**hhf1 (Histone H4) in Schizosaccharomyces pombe [P09322]**

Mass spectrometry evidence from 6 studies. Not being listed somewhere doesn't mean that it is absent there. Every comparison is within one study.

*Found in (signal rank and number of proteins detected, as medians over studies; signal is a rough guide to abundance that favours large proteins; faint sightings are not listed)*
- cultured cells	rank 260 of 2400 (3 studies, 210 to 280)

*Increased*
- phosphate starvation for 12 h vs phosphate-replete medium [culture medium of Schizosaccharomyces pombe cells grown in defined synthetic medium for 12 h]: 2.2× (n=3)

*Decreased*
- thiamine (4 h, slp1 repression) vs 0 h [fission yeast p41-nmt1:slp1 cells grown in EMM]: 1.7× (n=4)
- thiamine (5 h, slp1 repression) vs 0 h [fission yeast p41-nmt1:slp1 cells grown in EMM]: 1.7× (n=4)
- thiamine (6 h, slp1 repression) vs 0 h [fission yeast p41-nmt1:slp1 cells grown in EMM]: 2× (n=4)

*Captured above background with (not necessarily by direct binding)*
- GFP-CENP-A (Cnp1) pull-down vs untagged control [anti-GFP pull-downs of MNase-solubilized chromatin from fission yeast cells]: 480× (n=4)
- Hap2-GFP pull-down vs untagged control [anti-GFP pull-downs from fission yeast cells]: 110× (n=3)
- Ino80-3HA pull-down vs untagged control [anti-HA pull-downs from fission yeast cells]: 33× (n=3)
- Epe1-GFP pull-down vs untagged control [anti-GFP pull-downs from Schizosaccharomyces pombe cells]: 3.9× (n=3)